**MEMB11 – Membrin-11, Arabidopsis thaliana**

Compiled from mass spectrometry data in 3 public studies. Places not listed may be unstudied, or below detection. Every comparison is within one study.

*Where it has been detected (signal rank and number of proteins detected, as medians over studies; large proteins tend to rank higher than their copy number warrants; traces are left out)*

- whole plant [rank 3600 of 10000 (1 study)]

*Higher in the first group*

- Arabidopsis thaliana plants; nitrogen starvation vs control with nitrogen, in atg5 knockout: quantified only in atg5 N starvation (n=4)

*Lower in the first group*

- seeds of Arabidopsis thaliana accession Cvi-0; imbibed (48 h) vs after-ripened seeds, monosomal fraction: 3.5-fold (n=3)